## Cricetulus griseus SDHAF2 (Succinate dehydrogenase assembly factor 2, mitochondrial)

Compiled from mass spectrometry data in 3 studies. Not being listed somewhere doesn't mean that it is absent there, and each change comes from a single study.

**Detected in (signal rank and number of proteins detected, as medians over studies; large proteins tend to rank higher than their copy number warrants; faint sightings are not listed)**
CHO-K1 cells: no. 2400 of 5500 (1 study)
CHO-K1GS cells: no. 2800 of 4700 (1 study)

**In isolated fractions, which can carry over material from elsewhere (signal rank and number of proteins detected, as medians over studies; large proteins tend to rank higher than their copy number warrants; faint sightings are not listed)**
CHO cells, subcellular fractions pooled: no. 1200 of 4600 (1 study)